Title: Tb927.4.2340, Uncharacterized protein, Trypanosoma brucei [Tb927.4.2340:mRNA-p1]

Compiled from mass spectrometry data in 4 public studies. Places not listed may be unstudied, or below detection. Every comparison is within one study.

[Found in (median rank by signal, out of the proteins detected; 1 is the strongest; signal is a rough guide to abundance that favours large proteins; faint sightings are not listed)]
- bloodstream form | #1900 of 3900 (1 study)
- cultured cells | #2100 of 3900 (2 studies, 1900 to 2400)

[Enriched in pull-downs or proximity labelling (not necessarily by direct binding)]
- YFP-BDF3 pull-down vs untagged control [anti-GFP pull-downs from Trypanosoma brucei bloodstream-form cells]: quantified only in BDF3 (n=3)
- YFP-BDF5 pull-down vs untagged control [anti-GFP pull-downs from Trypanosoma brucei bloodstream-form cells]: quantified only in BDF5 (n=3)